== Pnkp (Polynucleotide kinase 3'-phosphatase) in Rattus norvegicus [A0A0G2JUH4] ==

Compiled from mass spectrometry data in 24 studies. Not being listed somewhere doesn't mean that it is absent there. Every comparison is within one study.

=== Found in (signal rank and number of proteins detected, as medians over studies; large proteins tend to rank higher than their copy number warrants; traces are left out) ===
• spermatids — no. 770 of 4200 (1 study)
• spermatocytes — no. 1000 of 4300 (1 study)
• kidney — no. 2300 of 7300 (3 studies, 2200 to 4300)
• NR8383 cells — no. 2200 of 6000 (1 study)
• cardiomyocytes — no. 2200 of 5500 (1 study)
• INS-1E cells — no. 3000 of 10000 (1 study)
• INS-1 cells — no. 2100 of 5000 (1 study)
• PC12 cells — no. 2000 of 3600 (1 study)
• heart primordium — no. 2800 of 7200 (1 study)
• thymus — no. 2100 of 3800 (1 study)
• lung — no. 3200 of 7600 (2 studies, 1700 to 4600)
• glomerulus — no. 3000 of 6200 (1 study)
• R28 cells — no. 2500 of 4200 (1 study)
• astrocytes — no. 2300 of 3700 (1 study)
• submandibular gland — no. 2800 of 4700 (1 study)
• spinal cord — no. 3700 of 7100 (1 study)
• kidney tubules — no. 3400 of 5900 (1 study)
• primitive heart tube — no. 3900 of 7100 (1 study)
• cultured neuronal cells — no. 3700 of 6300 (1 study)
• neurointermediate lobe of pituitary — no. 4200 of 7400 (2 studies, 3700 to 4800)
• heart — no. 4100 of 6500 (2 studies, 3800 to 4300)

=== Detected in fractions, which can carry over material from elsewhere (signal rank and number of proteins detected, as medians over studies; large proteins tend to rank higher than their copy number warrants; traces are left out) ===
• INS-1E cells, membranes — no. 1400 of 9300 (1 study)

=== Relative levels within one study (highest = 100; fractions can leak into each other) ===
• testis 100, lung 58, skeletal muscle 46, kidney 41
• fractions of INS-1E cells: membranes 100, whole 37, nucleus 32, cytoplasm 13

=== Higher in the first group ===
• membrane-enriched fraction of rat L6 myoblast cell line differentiated into myotubes | 3 days of differentiation vs undifferentiated myoblasts | 1.6× (n=3)
• membrane-enriched fraction of rat L6 myoblast cell line differentiated into myotubes | 7-day myotubes vs undifferentiated myoblasts | 1.8× (n=3)

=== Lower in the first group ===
• angiotumoroids of primary rat breast tumor cells co-cultured with adipose-derived microvascular fragments in low-attachment culture vs spheroids of rat adipose-derived microvascular fragments grown in low-attachment culture | angiotumoroid (tumor cells plus microvascular fragments) vs microvascular fragment spheroid | 2× (n=4)

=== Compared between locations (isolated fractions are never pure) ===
• femoral bone tissue of rats | defect callus with scaffold vs contralateral bone, non-diabetic rats, 21 days | 1.5× lower (n=4)
• femoral bone tissue of rats | defect callus with scaffold vs contralateral bone, diabetic rats, 21 days | 1.7× lower (n=4)
• Rattus norvegicus INS-1E cells | cytoplasm vs total lysate | 3.6× lower (n=3)
• Rattus norvegicus INS-1E cells | membrane fraction vs total lysate | 2.2× higher (n=3)
• Rattus norvegicus | testis vs kidney | 2.5× higher (n=4)